Myocilin (MYOC) in Homo sapiens

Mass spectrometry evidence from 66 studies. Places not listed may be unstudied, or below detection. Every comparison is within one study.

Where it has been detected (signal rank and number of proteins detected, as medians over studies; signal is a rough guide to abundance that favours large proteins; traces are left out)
- muscle-tendon tissue: no. 60 of 3000 (1 study)
- palmar fascia: no. 24 of 160 (1 study)
- aqueous humor: no. 89 of 700 (7 studies, 73 to 170)
- vitreous humor: no. 150 of 600 (4 studies, 100 to 200)
- LP-1 cells: no. 560 of 8100 (1 study)
- outer annulus fibrosus: no. 350 of 1500 (1 study)
- left atrium: no. 1000 of 5300 (1 study)
- blood plasma: no. 470 of 840 (5 studies, 380 to 650)
- blood serum: no. 620 of 1300 (1 study)
- cerebrospinal fluid: no. 670 of 1200 (7 studies, 280 to 970)
- urine: no. 1000 of 2300 (3 studies, 300 to 1300)
- synovial membrane: no. 1900 of 7000 (1 study)
- OPM-2 cells: no. 2200 of 8100 (1 study)
- surgical drain fluid: no. 990 of 1700 (1 study)
- mitral valve: no. 1300 of 3000 (1 study)
- hCMEC/D3 cells: no. 1500 of 3200 (1 study)
- skeletal muscle fibers: no. 1300 of 2400 (1 study)
- left ventricle: no. 2100 of 6100 (2 studies, 1900 to 2300)
- left ventricle myocardium: no. 1500 of 2800 (1 study)
- skeletal muscle: no. 1800 of 3700 (6 studies, 900 to 2900)
- soleus muscle: no. 2000 of 3600 (1 study)
- right atrium: no. 2600 of 5200 (2 studies, 2400 to 2800)
- right atrial appendage: no. 2500 of 3900 (1 study)
- aortic valve: no. 2600 of 3800 (1 study)
- Ishikawa cells: no. 3500 of 6800 (1 study)
- interventricular septum: no. 3200 of 5400 (1 study)
- JJN-3 cells: no. 4000 of 8400 (1 study)
- thoracic aorta: no. 3900 of 6800 (1 study)
- K562 cells: no. 4000 of 6100 (1 study)

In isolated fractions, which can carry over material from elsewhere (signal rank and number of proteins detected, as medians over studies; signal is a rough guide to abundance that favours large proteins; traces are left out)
- palmar fascia, decellularized extracellular matrix: no. 46 of 430 (1 study)
- Achilles tendon, interfascicular matrix: no. 24 of 95 (1 study)
- palmar fascia, culture medium: no. 31 of 140 (1 study)
- aqueous humor, depleted of abundant proteins: no. 98 of 530 (1 study)
- blood plasma, depleted of abundant proteins: no. 390 of 2300 (2 studies, 330 to 450)
- cerebral organoids, extracellular vesicles: no. 330 of 1300 (1 study)
- urine, extracellular vesicles: no. 570 of 2700 (3 studies, 460 to 570)

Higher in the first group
- CKD stage 5 vs healthy controls — urine of adult people — 25x (n=6)
- CKD stage 5 vs CKD stage 1 — urine of adult people — 30x (n=9)
- recipients 4 weeks after transplantation vs donors before transplantation — urine of people in living kidney transplantation — 7.1x (n=23)
- recipients 1 year after transplantation vs donors before transplantation — urine of people in living kidney transplantation — 12x (n=4)

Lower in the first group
- COVID-19 patients vs healthy controls — high-abundance-protein-depleted serum from adult humans — 1.4x (n=7)
- Dupuytren's cord vs normal palmar fascia — human palmar fascia tissue explants — 21x (n=4)
- Dupuytren's nodule vs normal palmar fascia — human palmar fascia tissue explants — quantified only in Normal fascia (n=4)

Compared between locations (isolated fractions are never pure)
- extracellular vesicles vs input CSF — Homo sapiens cerebrospinal fluid — 2.4x higher (n=2, technical repeats)
- left atrium vs left ventricle — human heart tissue biopsies from patients undergoing mitral valve surgery — 5x higher (n=3)